== ZNF441 (Zinc finger protein 441), Homo sapiens [Q8N8Z8] ==

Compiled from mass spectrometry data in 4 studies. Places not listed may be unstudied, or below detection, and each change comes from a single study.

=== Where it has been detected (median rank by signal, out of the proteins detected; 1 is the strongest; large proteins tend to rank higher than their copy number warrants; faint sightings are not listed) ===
  LS180 cells — #4900 of 11000 (1 study)
  Merkel cell carcinoma xenograft tumor (Homo sapiens with Mus musculus) — #6500 of 11000 (1 study)

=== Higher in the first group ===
  human HT-1080 fibrosarcoma cells | elesclomol with CuCl2 vs vehicle (DMSO) | 1.4x (n=3)
  human NCI-H1944 lung adenocarcinoma cells | IFN-γ (48 h) vs no IFN-γ, both with PTP4A1 siRNA | 1.5x (n=3)